== Pseudomonas putida PP_3610 DNA alkylation repair protein ==

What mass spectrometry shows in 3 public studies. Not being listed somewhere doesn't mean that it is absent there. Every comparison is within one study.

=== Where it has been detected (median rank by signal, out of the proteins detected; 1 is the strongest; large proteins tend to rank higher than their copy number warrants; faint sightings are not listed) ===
- cultured cells — #1400 of 2100 (2 studies, 1400 to 1500)

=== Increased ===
- evolved strain LSM1 vs parental strain JE3692, both in glucose minimal medium, in cells of engineered Pseudomonas putida KT2440 strains: quantified only in Evolved glucose (n=4)

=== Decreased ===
- 24 h vs 8 h in deepwell plates, in Pseudomonas putida KT2440 engineered strain 2595: 3.4-fold (n=3)
- 24 h vs 8 h in tubes, in Pseudomonas putida KT2440 engineered strain 2595: 6-fold (n=3)
- 48 h vs 8 h in tubes, in Pseudomonas putida KT2440 engineered strain 2595: quantified only in tube 8 h (n=3)